**Tut1 Elongation factor 1-gamma in Rattus norvegicus**

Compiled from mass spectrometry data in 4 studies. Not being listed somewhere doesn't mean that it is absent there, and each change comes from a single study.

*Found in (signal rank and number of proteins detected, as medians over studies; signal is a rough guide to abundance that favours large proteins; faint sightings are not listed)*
- INS-1E cells; #58 of 10000 (1 study)
- PC12 cells; #120 of 3900 (1 study)
- INS-1 cells; #3400 of 5000 (1 study)
- heart primordium; #4200 of 7200 (1 study)

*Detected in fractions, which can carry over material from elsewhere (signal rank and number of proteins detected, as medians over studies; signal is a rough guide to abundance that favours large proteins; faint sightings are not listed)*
- INS-1E cells, cytoplasm; #61 of 6800 (1 study)
- INS-1E cells, nucleus; #410 of 9300 (1 study)

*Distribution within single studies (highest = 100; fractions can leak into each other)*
- fractions of INS-1E cells: cytoplasm 100, membranes 90, whole 55, nucleus 19

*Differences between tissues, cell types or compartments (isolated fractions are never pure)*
- Rattus norvegicus INS-1E cells; nucleus vs total lysate: 3× lower (n=3)